== Prolyl endopeptidase (PREP) in Equus caballus ==

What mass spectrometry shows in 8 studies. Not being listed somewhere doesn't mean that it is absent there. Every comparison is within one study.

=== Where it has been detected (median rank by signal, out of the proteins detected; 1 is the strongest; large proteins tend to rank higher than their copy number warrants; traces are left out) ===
• myofibroblasts  #280 of 3200 (1 study)
• left ventricle  #440 of 3600 (2 studies, 270 to 600)
• right ventricle  #560 of 4600 (1 study)
• right atrium  #560 of 3900 (2 studies, 400 to 720)
• common digital extensor tendon  #700 of 3800 (1 study)
• left atrium  #640 of 3100 (3 studies, 420 to 760)
• deep digital flexor tendon  #750 of 3900 (1 study)
• synovial fluid  #320 of 670 (1 study)
• superficial digital flexor tendon  #880 of 4600 (1 study)
• articular cartilage  #1500 of 3000 (1 study)
• endometrium  #1300 of 2000 (1 study)